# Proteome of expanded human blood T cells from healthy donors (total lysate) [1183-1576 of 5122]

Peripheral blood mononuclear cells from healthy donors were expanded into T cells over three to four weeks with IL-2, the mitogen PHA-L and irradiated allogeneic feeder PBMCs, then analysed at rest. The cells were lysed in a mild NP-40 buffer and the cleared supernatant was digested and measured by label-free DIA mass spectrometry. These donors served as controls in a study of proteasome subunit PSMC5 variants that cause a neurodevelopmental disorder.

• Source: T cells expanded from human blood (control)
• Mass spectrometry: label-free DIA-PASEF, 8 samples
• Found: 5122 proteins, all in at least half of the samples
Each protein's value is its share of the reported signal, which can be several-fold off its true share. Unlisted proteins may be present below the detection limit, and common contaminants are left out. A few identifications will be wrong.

• TCERG1 Transcription elongation regulator 1 — 150 ppm
• RAB18 Ras-related protein Rab-18 — 150 ppm
• DDX39B Spliceosome RNA helicase DDX39B — 150 ppm
• ZC3HAV1 Zinc finger CCCH-type antiviral protein 1 — 150 ppm
• MOGS Mannosyl-oligosaccharide glucosidase — 150 ppm
• MSH2 DNA mismatch repair protein Msh2 — 150 ppm
• NANS N-acetylneuraminate-9-phosphate synthase — 150 ppm
• GNS N-acetylglucosamine-6-sulfatase — 150 ppm
• SELPLG P-selectin glycoprotein ligand 1 — 150 ppm
• TMED4 Transmembrane emp24 domain-containing protein 4 — 150 ppm
• TMEM109 Voltage-gated monoatomic cation channel TMEM109 — 150 ppm
• HLA-DMB HLA class II histocompatibility antigen, DM beta chain — 150 ppm
• COPS3 COP9 signalosome complex subunit 3 — 150 ppm
• PRPSAP2 Phosphoribosyl pyrophosphate synthase-associated protein 2 — 150 ppm
• STAT5B Signal transducer and activator of transcription 5B — 150 ppm
• GRHPR Glyoxylate reductase/hydroxypyruvate reductase — 150 ppm
• PRKCB Protein kinase C beta type — 150 ppm
• PSMD4 26S proteasome non-ATPase regulatory subunit 4 — 150 ppm
• NUP50 Nuclear pore complex protein Nup50 — 150 ppm
• IDH3G Isocitrate dehydrogenase [NAD] subunit gamma, mitochondrial — 150 ppm
• RPS24 Small ribosomal subunit protein eS24 — 150 ppm
• CAST Calpastatin — 150 ppm
• KPNA2 Importin subunit alpha-1 — 150 ppm
• CD59 CD59 glycoprotein — 150 ppm
• PICALM Phosphatidylinositol-binding clathrin assembly protein — 150 ppm
• NFKB1 Nuclear factor NF-kappa-B p105 subunit — 140 ppm
• DDX19A ATP-dependent RNA helicase DDX19A — 140 ppm
• RGS10 Regulator of G-protein signaling 10 — 140 ppm
• RELA Transcription factor p65 — 140 ppm
• NFKB2 Nuclear factor NF-kappa-B p100 subunit — 140 ppm
• SEC23B Protein transport protein Sec23B — 140 ppm
• DNPEP Aspartyl aminopeptidase — 140 ppm
• SCAMP3 Secretory carrier-associated membrane protein 3 — 140 ppm
• EIF1B/EIF1 Eukaryotic translation initiation factor 1b — 140 ppm
• NDUFA9 NADH dehydrogenase [ubiquinone] 1 alpha subcomplex subunit 9, mitochondrial — 140 ppm
• PYGB Glycogen phosphorylase, brain form — 140 ppm
• SMC3 Structural maintenance of chromosomes protein 3 — 140 ppm
• GNAS Guanine nucleotide-binding protein G(s) subunit alpha isoforms short — 140 ppm
• CAD Multifunctional protein CAD — 140 ppm
• BPNT1 3'(2'),5'-bisphosphate nucleotidase 1 — 140 ppm
• HSDL2 Hydroxysteroid dehydrogenase-like protein 2 — 140 ppm
• RER1 Protein RER1 — 140 ppm
• WDR82 WD repeat-containing protein 82 — 140 ppm
• DDX6 Probable ATP-dependent RNA helicase DDX6 — 140 ppm
• ATOX1 Copper transport protein ATOX1 — 140 ppm
• OAS2 2'-5'-oligoadenylate synthase 2 — 140 ppm
• SMAP2 Stromal membrane-associated protein 2 — 140 ppm
• IARS1 Isoleucine--tRNA ligase, cytoplasmic — 140 ppm
• RRM1 Ribonucleoside-diphosphate reductase large subunit — 140 ppm
• SP100 Nuclear autoantigen Sp-100 — 140 ppm
• PTPA Serine/threonine-protein phosphatase 2A activator — 140 ppm
• VPS25 Vacuolar protein-sorting-associated protein 25 — 140 ppm
• PRKCA Protein kinase C alpha type — 140 ppm
• DPM1 Dolichol-phosphate mannosyltransferase subunit 1 — 140 ppm
• PREX1 Phosphatidylinositol 3,4,5-trisphosphate-dependent Rac exchanger 1 protein — 140 ppm
• RCC1 Regulator of chromosome condensation — 140 ppm
• MRPS22 Small ribosomal subunit protein mS22 — 140 ppm
• PSIP1 PC4 and SFRS1-interacting protein — 140 ppm
• OSBPL8 Oxysterol-binding protein-related protein 8 — 140 ppm
• TUBB6 Tubulin beta-6 chain — 140 ppm
• HEBP2 Heme-binding protein 2 — 140 ppm
• PACS1 Phosphofurin acidic cluster sorting protein 1 — 140 ppm
• CRLF3 Cytokine receptor-like factor 3 — 140 ppm
• OGFR Opioid growth factor receptor — 140 ppm
• CALU Calumenin — 140 ppm
• TSTD1 Thiosulfate:glutathione sulfurtransferase — 140 ppm
• EHD4 EH domain-containing protein 4 — 140 ppm
• CLPP ATP-dependent Clp protease proteolytic subunit, mitochondrial — 140 ppm
• YTHDF3 YTH domain-containing family protein 3 — 140 ppm
• ZRANB2 Zinc finger Ran-binding domain-containing protein 2 — 140 ppm
• STX3 Syntaxin-3 — 140 ppm
• DCXR L-xylulose reductase — 140 ppm
• TXNL1 Thioredoxin-like protein 1 — 140 ppm
• LAMP2 Lysosome-associated membrane glycoprotein 2 — 140 ppm
• NAA10 N-alpha-acetyltransferase 10 — 140 ppm
• UBA6 Ubiquitin-like modifier-activating enzyme 6 — 140 ppm
• RBM25 RNA-binding protein 25 — 140 ppm
• SRSF5 Serine/arginine-rich splicing factor 5 — 140 ppm
• DYNLL1 Dynein light chain 1, cytoplasmic — 140 ppm
• IAH1 Isoamyl acetate-hydrolyzing esterase 1 homolog — 140 ppm
• PABPN1 Polyadenylate-binding protein 2 — 140 ppm
• ITPA Inosine triphosphate pyrophosphatase — 140 ppm
• DKC1 H/ACA ribonucleoprotein complex subunit DKC1 — 140 ppm
• PURA Transcriptional activator protein Pur-alpha — 140 ppm
• CRKL Crk-like protein — 140 ppm
• PRKAR2A cAMP-dependent protein kinase type II-alpha regulatory subunit — 140 ppm
• SPTLC1 Serine palmitoyltransferase 1 — 140 ppm
• IDH3B Isocitrate dehydrogenase [NAD] subunit beta, mitochondrial — 140 ppm
• GFM1 Elongation factor G, mitochondrial — 140 ppm
• DNM1L Dynamin-1-like protein — 140 ppm
• KIF21A Kinesin-like protein KIF21A — 140 ppm
• PREB Guanine nucleotide-exchange factor SEC12 — 140 ppm
• SIT1 Signaling threshold-regulating transmembrane adapter 1 — 140 ppm
• DDX23 Probable ATP-dependent RNA helicase DDX23 — 140 ppm
• POTEF POTE ankyrin domain family member F — 140 ppm
• S100A10 Protein S100-A10 — 140 ppm
• ATAD3A ATPase family AAA domain-containing protein 3A — 140 ppm
• SRPRA Signal recognition particle receptor subunit alpha — 130 ppm
• JPT1 Jupiter microtubule associated homolog 1 — 130 ppm
• CDK11B Cyclin-dependent kinase 11B — 130 ppm
• ACOT9 Acyl-coenzyme A thioesterase 9, mitochondrial — 130 ppm
• PSMF1 Proteasome inhibitor PI31 subunit — 130 ppm
• BAG2 BAG family molecular chaperone regulator 2 — 130 ppm
• H1-2 Histone H1.2 — 130 ppm
• SF3B6 Splicing factor 3B subunit 6 — 130 ppm
• CRYZ Quinone oxidoreductase — 130 ppm
• SMU1 WD40 repeat-containing protein SMU1 — 130 ppm
• TM9SF2 Transmembrane 9 superfamily member 2 — 130 ppm
• NUDCD2 NudC domain-containing protein 2 — 130 ppm
• CNP 2',3'-cyclic-nucleotide 3'-phosphodiesterase — 130 ppm
• GCN1 Stalled ribosome sensor GCN1 — 130 ppm
• COPS6 COP9 signalosome complex subunit 6 — 130 ppm
• AGK Acylglycerol kinase, mitochondrial — 130 ppm
• AMPD2 AMP deaminase 2 — 130 ppm
• DCTN1 Dynactin subunit 1 — 130 ppm
• GRK2 Beta-adrenergic receptor kinase 1 — 130 ppm
• GET3 ATPase GET3 — 130 ppm
• POLD1 DNA polymerase delta catalytic subunit — 130 ppm
• EIF4G2 Eukaryotic translation initiation factor 4 gamma 2 — 130 ppm
• BCAT2 Branched-chain-amino-acid aminotransferase, mitochondrial — 130 ppm
• NCLN BOS complex subunit NCLN — 130 ppm
• GMPPA Mannose-1-phosphate guanylyltransferase regulatory subunit alpha — 130 ppm
• UBQLN1 Ubiquilin-1 — 130 ppm
• ITGAM Integrin alpha-M — 130 ppm
• ESYT2 Extended synaptotagmin-2 — 130 ppm
• ECHDC1 Ethylmalonyl-CoA decarboxylase — 130 ppm
• OAS3 2'-5'-oligoadenylate synthase 3 — 130 ppm
• MBOAT7 Membrane-bound acylglycerophosphatidylinositol O-acyltransferase MBOAT7 — 130 ppm
• EIF2A Eukaryotic translation initiation factor 2A — 130 ppm
• SELENOH Selenoprotein H — 130 ppm
• CD247 T-cell surface glycoprotein CD3 zeta chain — 130 ppm
• SNRPC U1 small nuclear ribonucleoprotein C — 130 ppm
• MAN2B1 Lysosomal alpha-mannosidase — 130 ppm
• SKIC8 Superkiller complex protein 8 — 130 ppm
• SRRM2 Serine/arginine repetitive matrix protein 2 — 130 ppm
• MYO18A Unconventional myosin-XVIIIa — 130 ppm
• CBR3 Carbonyl reductase [NADPH] 3 — 130 ppm
• NEDD8 Ubiquitin-like protein NEDD8 — 130 ppm
• NEK7 Serine/threonine-protein kinase Nek7 — 130 ppm
• ETFDH Electron transfer flavoprotein-ubiquinone oxidoreductase, mitochondrial — 130 ppm
• PPIF Peptidyl-prolyl cis-trans isomerase F, mitochondrial — 130 ppm
• SRSF4 Serine/arginine-rich splicing factor 4 — 130 ppm
• CYB5B Cytochrome b5 type B — 130 ppm
• FKBP5 Peptidyl-prolyl cis-trans isomerase FKBP5 — 130 ppm
• UPP1 Uridine phosphorylase 1 — 130 ppm
• OPTN Optineurin — 130 ppm
• PPP6C Serine/threonine-protein phosphatase 6 catalytic subunit — 130 ppm
• STK24 Serine/threonine-protein kinase 24 — 130 ppm
• CHMP1B Charged multivesicular body protein 1b — 130 ppm
• TRIM25 E3 ubiquitin/ISG15 ligase TRIM25 — 130 ppm
• SNRPE Small nuclear ribonucleoprotein E — 130 ppm
• CAMK2G Calcium/calmodulin-dependent protein kinase type II subunit gamma — 130 ppm
• ACTN1 Alpha-actinin-1 — 130 ppm
• RAB1A Ras-related protein Rab-1A — 130 ppm
• XPO7 Exportin-7 — 130 ppm
• CPSF7 Cleavage and polyadenylation specificity factor subunit 7 — 130 ppm
• NDUFS5 NADH dehydrogenase [ubiquinone] iron-sulfur protein 5 — 130 ppm
• LETM1 Mitochondrial proton/calcium exchanger protein — 130 ppm
• CYBC1 Cytochrome b-245 chaperone 1 — 130 ppm
• SURF4 Surfeit locus protein 4 — 130 ppm
• PIK3CD Phosphatidylinositol 4,5-bisphosphate 3-kinase catalytic subunit delta isoform — 130 ppm
• FAM98B Protein FAM98B — 130 ppm
• CSTF2 Cleavage stimulation factor subunit 2 — 130 ppm
• UBE2K Ubiquitin-conjugating enzyme E2 K — 130 ppm
• IPO5 Importin-5 — 130 ppm
• STING1 Stimulator of interferon genes protein — 130 ppm
• SMARCA5 SWI/SNF-related matrix-associated actin-dependent regulator of chromatin subfamily A member 5 — 130 ppm
• UBE2L6 Ubiquitin/ISG15-conjugating enzyme E2 L6 — 130 ppm
• NUCB1 Nucleobindin-1 — 130 ppm
• CIAPIN1 Anamorsin — 130 ppm
• SDHB Succinate dehydrogenase [ubiquinone] iron-sulfur subunit, mitochondrial — 130 ppm
• CREB1 Cyclic AMP-responsive element-binding protein 1 — 130 ppm
• ARGLU1 Arginine and glutamate-rich protein 1 — 130 ppm
• LARS1 Leucine--tRNA ligase, cytoplasmic — 130 ppm
• BAG6 Large proline-rich protein BAG6 — 130 ppm
• ATXN2L Ataxin-2-like protein — 130 ppm
• NIPSNAP2 Protein NipSnap homolog 2 — 130 ppm
• CNPY2 Protein canopy homolog 2 — 130 ppm
• ANKRD44 Serine/threonine-protein phosphatase 6 regulatory ankyrin repeat subunit B — 130 ppm
• ACSL4 Long-chain-fatty-acid--CoA ligase 4 — 130 ppm
• DDB2 DNA damage-binding protein 2 — 130 ppm
• RBX1 E3 ubiquitin-protein ligase RBX1 — 130 ppm
• UFC1 Ubiquitin-fold modifier-conjugating enzyme 1 — 130 ppm
• SLC30A7 Zinc transporter 7 — 130 ppm
• CDC5L Cell division cycle 5-like protein — 130 ppm
• SDF2L1 Stromal cell-derived factor 2-like protein 1 — 130 ppm
• NSFL1C NSFL1 cofactor p47 — 130 ppm
• MMP25 Matrix metalloproteinase-25 — 130 ppm
• DYNC1I2 Cytoplasmic dynein 1 intermediate chain 2 — 130 ppm
• PBDC1 Protein PBDC1 — 130 ppm
• NDUFB3 NADH dehydrogenase [ubiquinone] 1 beta subcomplex subunit 3 — 130 ppm
• UNC13D Protein unc-13 homolog D — 130 ppm
• POLR2B DNA-directed RNA polymerase II subunit RPB2 — 130 ppm
• HPGD 15-hydroxyprostaglandin dehydrogenase [NAD(+)] — 130 ppm
• PRPF6 Pre-mRNA-processing factor 6 — 120 ppm
• CFAP20 Cilia- and flagella-associated protein 20 — 120 ppm
• PCK2 Phosphoenolpyruvate carboxykinase [GTP], mitochondrial — 120 ppm
• FECH Ferrochelatase, mitochondrial — 120 ppm
• LMF2 Lipase maturation factor 2 — 120 ppm
• LARP1 La-related protein 1 — 120 ppm
• ARHGAP30 Rho GTPase-activating protein 30 — 120 ppm
• TTLL12 Tubulin--tyrosine ligase-like protein 12 — 120 ppm
• SNRPF Small nuclear ribonucleoprotein F — 120 ppm
• RTCA RNA 3'-terminal phosphate cyclase — 120 ppm
• RANBP2 E3 SUMO-protein ligase RanBP2 — 120 ppm
• TBL1XR1 F-box-like/WD repeat-containing protein TBL1XR1 — 120 ppm
• DPP7 Dipeptidyl peptidase 2 — 120 ppm
• NAA15 N-alpha-acetyltransferase 15, NatA auxiliary subunit — 120 ppm
• NCK1 SH2/SH3 adapter protein NCK1 — 120 ppm
• NUP205 Nuclear pore complex protein Nup205 — 120 ppm
• MTCH2 Mitochondrial carrier homolog 2 — 120 ppm
• ARHGAP15 Rho GTPase-activating protein 15 — 120 ppm
• PPP1R12A Protein phosphatase 1 regulatory subunit 12A — 120 ppm
• VAMP2/VAMP3 Vesicle-associated membrane protein 2 — 120 ppm
• RPL9 Large ribosomal subunit protein uL6 — 120 ppm
• SAR1B Small COPII coat GTPase SAR1B — 120 ppm
• FLOT1 Flotillin-1 — 120 ppm
• TOMM70 Mitochondrial import receptor subunit TOM70 — 120 ppm
• GTF2I General transcription factor II-I — 120 ppm
• RGS19 Regulator of G-protein signaling 19 — 120 ppm
• GLG1 Golgi apparatus protein 1 — 120 ppm
• RPUSD3 Mitochondrial mRNA pseudouridine synthase RPUSD3 — 120 ppm, detected in 7 of 8
• CLTB Clathrin light chain B — 120 ppm
• OCIAD1 OCIA domain-containing protein 1 — 120 ppm
• M6PR Cation-dependent mannose-6-phosphate receptor — 120 ppm
• NCAPD2 Condensin complex subunit 1 — 120 ppm
• RBM12 RNA-binding protein 12 — 120 ppm
• MRI1 Methylthioribose-1-phosphate isomerase — 120 ppm
• OGA Protein O-GlcNAcase — 120 ppm
• PDCD4 Programmed cell death protein 4 — 120 ppm
• PTK2B Protein-tyrosine kinase 2-beta — 120 ppm
• NFATC2 Nuclear factor of activated T-cells, cytoplasmic 2 — 120 ppm
• NIT2 Omega-amidase NIT2 — 120 ppm
• MX1 Interferon-induced GTP-binding protein Mx1 — 120 ppm
• SLC2A1 Solute carrier family 2, facilitated glucose transporter member 1 — 120 ppm
• SIGMAR1 Sigma non-opioid intracellular receptor 1 — 120 ppm
• RAP1GDS1 Rap1 GTPase-GDP dissociation stimulator 1 — 120 ppm
• RPS6KA5 Ribosomal protein S6 kinase alpha-5 — 120 ppm
• CHMP4A Charged multivesicular body protein 4a — 120 ppm
• RBM4 RNA-binding protein 4 — 120 ppm
• APOBR Apolipoprotein B receptor — 120 ppm
• RFC4 Replication factor C subunit 4 — 120 ppm
• OSBPL3 Oxysterol-binding protein-related protein 3 — 120 ppm
• TBC1D10C Carabin — 120 ppm
• HAGH Hydroxyacylglutathione hydrolase, mitochondrial — 120 ppm
• SEPHS1 Selenide, water dikinase 1 — 120 ppm
• THUMPD1 THUMP domain-containing protein 1 — 120 ppm
• CD2BP2 CD2 antigen cytoplasmic tail-binding protein 2 — 120 ppm
• FBXO6 F-box only protein 6 — 120 ppm
• ARHGEF2 Rho guanine nucleotide exchange factor 2 — 120 ppm
• ABI3 ABI gene family member 3 — 120 ppm
• SH3GLB1 Endophilin-B1 — 120 ppm
• HPCAL1 Hippocalcin-like protein 1 — 120 ppm
• DCK Deoxycytidine kinase — 120 ppm
• PMPCB Mitochondrial-processing peptidase subunit beta — 120 ppm
• PPP2R2A Serine/threonine-protein phosphatase 2A 55 kDa regulatory subunit B alpha isoform — 120 ppm
• PDS5A Sister chromatid cohesion protein PDS5 homolog A — 120 ppm
• MZB1 Marginal zone B- and B1-cell-specific protein — 120 ppm
• GRSF1 G-rich sequence factor 1 — 120 ppm
• PFDN2 Prefoldin subunit 2 — 120 ppm
• MTREX Exosome RNA helicase MTR4 — 120 ppm
• HSD17B12 Very-long-chain 3-oxoacyl-CoA reductase — 120 ppm
• SRSF11 Serine/arginine-rich splicing factor 11 — 120 ppm
• DNAJC7 DnaJ homolog subfamily C member 7 — 120 ppm
• BYSL Bystin — 120 ppm
• VAMP8 Vesicle-associated membrane protein 8 — 120 ppm
• SNX6 Sorting nexin-6 — 120 ppm
• PPP5C Serine/threonine-protein phosphatase 5 — 120 ppm
• NAPRT Nicotinate phosphoribosyltransferase — 120 ppm, detected in 7 of 8
• ACIN1 Apoptotic chromatin condensation inducer in the nucleus — 120 ppm
• LIG3 DNA ligase 3 — 120 ppm
• FAU Ubiquitin-like FUBI-ribosomal protein eS30 fusion protein — 120 ppm
• UFL1 E3 UFM1-protein ligase 1 — 120 ppm
• FDX1 Adrenodoxin, mitochondrial — 120 ppm
• MRTO4 mRNA turnover protein 4 homolog — 120 ppm
• SART3 Spliceosome associated factor 3, U4/U6 recycling protein — 120 ppm
• NUP155 Nuclear pore complex protein Nup155 — 110 ppm
• HEXA Beta-hexosaminidase subunit alpha — 110 ppm
• TRAPPC4 Trafficking protein particle complex subunit 4 — 110 ppm
• SRPRB Signal recognition particle receptor subunit beta — 110 ppm
• SEC23A Protein transport protein Sec23A — 110 ppm
• PPP2R5D Serine/threonine-protein phosphatase 2A 56 kDa regulatory subunit delta isoform — 110 ppm
• NRM Nurim — 110 ppm
• LNPEP Leucyl-cystinyl aminopeptidase — 110 ppm
• MRPL12 Large ribosomal subunit protein bL12m — 110 ppm
• CYFIP1 Cytoplasmic FMR1-interacting protein 1 — 110 ppm
• LIMS1 LIM and senescent cell antigen-like-containing domain protein 1 — 110 ppm
• DNAJC3 DnaJ homolog subfamily C member 3 — 110 ppm
• COPS5 COP9 signalosome complex subunit 5 — 110 ppm
• MAPKAPK3 MAP kinase-activated protein kinase 3 — 110 ppm
• CD82 CD82 antigen — 110 ppm
• PPCS Phosphopantothenate--cysteine ligase — 110 ppm
• MAPK3 Mitogen-activated protein kinase 3 — 110 ppm
• RFC2 Replication factor C subunit 2 — 110 ppm
• PDXK Pyridoxal kinase — 110 ppm
• SLC35A4 SLC35A4 upstream open reading frame protein — 110 ppm
• RAVER1 Ribonucleoprotein PTB-binding 1 — 110 ppm
• FLNB Filamin-B — 110 ppm
• REXO2 Oligoribonuclease, mitochondrial — 110 ppm
• DNMT1 DNA (cytosine-5)-methyltransferase 1 — 110 ppm
• GGCT Gamma-glutamylcyclotransferase — 110 ppm
• ZC3H15 Zinc finger CCCH domain-containing protein 15 — 110 ppm
• TM9SF3 Transmembrane 9 superfamily member 3 — 110 ppm
• TP53RK EKC/KEOPS complex subunit TP53RK — 110 ppm
• CDS2 Phosphatidate cytidylyltransferase 2 — 110 ppm
• SUCLA2 Succinate--CoA ligase [ADP-forming] subunit beta, mitochondrial — 110 ppm
• PEPD Xaa-Pro dipeptidase — 110 ppm
• NUDT5 ADP-sugar pyrophosphatase — 110 ppm
• LPXN Leupaxin — 110 ppm
• GNPDA1 Glucosamine-6-phosphate deaminase 1 — 110 ppm
• SERF2 Small EDRK-rich factor 2 — 110 ppm
• PCYT1A Choline-phosphate cytidylyltransferase A — 110 ppm
• COPS2 COP9 signalosome complex subunit 2 — 110 ppm
• ACADSB Short/branched chain specific acyl-CoA dehydrogenase, mitochondrial — 110 ppm
• IRF3 Interferon regulatory factor 3 — 110 ppm
• MKI67 Proliferation marker protein Ki-67 — 110 ppm
• UQCRQ Cytochrome b-c1 complex subunit 8 — 110 ppm
• LSM4 U6 snRNA-associated Sm-like protein LSm4 — 110 ppm
• USP15 Ubiquitin carboxyl-terminal hydrolase 15 — 110 ppm
• AGPS Alkyldihydroxyacetonephosphate synthase, peroxisomal — 110 ppm
• ALDH6A1 Methylmalonate-semialdehyde/malonate-semialdehyde dehydrogenase [acylating], mitochondrial — 110 ppm
• SRM Spermidine synthase — 110 ppm
• NDUFV1 NADH dehydrogenase [ubiquinone] flavoprotein 1, mitochondrial — 110 ppm
• AKR1C3 Aldo-keto reductase family 1 member C3 — 110 ppm
• FLOT2 Flotillin-2 — 110 ppm
• PTPN11 Tyrosine-protein phosphatase non-receptor type 11 — 110 ppm
• UNC45A Protein unc-45 homolog A — 110 ppm
• SPCS1 Signal peptidase complex subunit 1 — 110 ppm
• CWC15 Spliceosome-associated protein CWC15 homolog — 110 ppm
• PNN Pinin — 110 ppm
• AP1S2 AP-1 complex subunit sigma-2 — 110 ppm
• GTPBP4 GTP-binding protein 4 — 110 ppm
• CIRBP Cold-inducible RNA-binding protein — 110 ppm
• CUL1 Cullin-1 — 110 ppm
• IL2RG Cytokine receptor common subunit gamma — 110 ppm
• RCSD1 CapZ-interacting protein — 110 ppm
• HUWE1 E3 ubiquitin-protein ligase HUWE1 — 110 ppm
• HNRNPAB Heterogeneous nuclear ribonucleoprotein A/B — 110 ppm
• PPP4C Serine/threonine-protein phosphatase 4 catalytic subunit — 110 ppm
• HSPBP1 Hsp70-binding protein 1 — 110 ppm
• SON Protein SON — 110 ppm
• SNX17 Sorting nexin-17 — 110 ppm
• PRDX4 Peroxiredoxin-4 — 110 ppm
• SH3GL1 Endophilin-A2 — 110 ppm
• NOP58 Nucleolar protein 58 — 110 ppm
• CSTF1 Cleavage stimulation factor subunit 1 — 110 ppm
• NDUFB4 NADH dehydrogenase [ubiquinone] 1 beta subcomplex subunit 4 — 110 ppm
• TRAPPC3 Trafficking protein particle complex subunit 3 — 110 ppm
• OPA1 Dynamin-like GTPase OPA1, mitochondrial — 110 ppm
• BDH1 D-beta-hydroxybutyrate dehydrogenase, mitochondrial — 110 ppm
• CKAP5 Cytoskeleton-associated protein 5 — 110 ppm
• SIPA1 Signal-induced proliferation-associated protein 1 — 110 ppm
• UMPS Uridine 5'-monophosphate synthase — 110 ppm
• STK38 Serine/threonine-protein kinase 38 — 110 ppm
• PSMD5 26S proteasome non-ATPase regulatory subunit 5 — 110 ppm
• SEPTIN2 Septin-2 — 110 ppm
• UBAP2L Ubiquitin-associated protein 2-like — 110 ppm
• WBP2 WW domain-binding protein 2 — 110 ppm
• MICAL1 [F-actin]-monooxygenase MICAL1 — 110 ppm
• TF Serotransferrin — 110 ppm
• GBF1 Golgi-specific brefeldin A-resistance guanine nucleotide exchange factor 1 — 110 ppm
• TRMT112 Multifunctional methyltransferase subunit TRM112-like protein — 110 ppm
• PLAA Phospholipase A-2-activating protein — 110 ppm
• PPIL1 Peptidyl-prolyl cis-trans isomerase-like 1 — 110 ppm
• NAXE NAD(P)H-hydrate epimerase — 110 ppm
• TRAF3IP3 TRAF3-interacting JNK-activating modulator — 110 ppm
• SBDS Ribosome maturation protein SBDS — 110 ppm
• GSDMD Gasdermin-D — 110 ppm
• SLC25A22 Mitochondrial glutamate carrier 1 — 110 ppm
• GCLM Glutamate--cysteine ligase regulatory subunit — 110 ppm
• SEC16A Protein transport protein Sec16A — 110 ppm
• PEF1 Peflin — 110 ppm
• ATP5IF1 ATPase inhibitor, mitochondrial — 110 ppm
• SLAMF6 SLAM family member 6 — 110 ppm
• NDRG1 Protein NDRG1 — 110 ppm
• RSL1D1 Ribosomal L1 domain-containing protein 1 — 110 ppm
• TOP1 DNA topoisomerase 1 — 110 ppm
• LSM14A Protein LSM14 homolog A — 110 ppm
• NDUFA10 NADH dehydrogenase [ubiquinone] 1 alpha subcomplex subunit 10, mitochondrial — 110 ppm
• NCBP1 Nuclear cap-binding protein subunit 1 — 110 ppm
• RIC8A Chaperone Ric-8A — 110 ppm
• PMPCA Mitochondrial-processing peptidase subunit alpha — 110 ppm
• NPLOC4 Nuclear protein localization protein 4 homolog — 110 ppm
• GORASP2 Golgi reassembly-stacking protein 2 — 110 ppm
• CCAR1 Cell division cycle and apoptosis regulator protein 1 — 110 ppm
• SLC25A12 Electrogenic aspartate/glutamate antiporter SLC25A12, mitochondrial — 110 ppm
• SMARCA2 SWI/SNF-related matrix-associated actin-dependent regulator of chromatin subfamily A member 2 — 110 ppm
• RAD50 DNA repair protein RAD50 — 110 ppm
• STAT4 Signal transducer and activator of transcription 4 — 110 ppm
• AP3B1 AP-3 complex subunit beta-1 — 110 ppm
• DDX42 ATP-dependent RNA helicase DDX42 — 110 ppm
• KTN1 Kinectin — 110 ppm
• NCBP2 Nuclear cap-binding protein subunit 2 — 110 ppm
• PTCD3 Small ribosomal subunit protein mS39 — 110 ppm